**Homo sapiens B2R7N6 – Amino acid transporter**

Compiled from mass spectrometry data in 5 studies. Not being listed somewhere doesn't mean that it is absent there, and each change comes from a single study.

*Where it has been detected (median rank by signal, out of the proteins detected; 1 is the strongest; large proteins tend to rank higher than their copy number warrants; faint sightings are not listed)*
coronary artery smooth muscle cells | #1900 of 3600 (2 studies, 1800 to 2000)
gingival fibroblasts (Homo sapiens with Human alphaherpesvirus 1) | #2400 of 5200 (1 study)
craniopharyngioma | #2600 of 5300 (1 study)
T2 cells | #2700 of 4700 (1 study)